**GATC – Glutamyl-tRNA(Gln) amidotransferase subunit C, mitochondrial in Chlorocebus sabaeus**

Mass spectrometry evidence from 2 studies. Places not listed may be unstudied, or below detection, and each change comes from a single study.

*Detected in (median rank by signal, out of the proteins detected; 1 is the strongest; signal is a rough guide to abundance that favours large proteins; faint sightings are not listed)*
- Vero E6 cells; no. 3300 of 6100 (1 study)
- Vero E6 cells (Chlorocebus sabaeus with Severe acute respiratory syndrome coronavirus 2); no. 3400 of 6100 (1 study)
- COS-7 cells; no. 4600 of 7900 (1 study)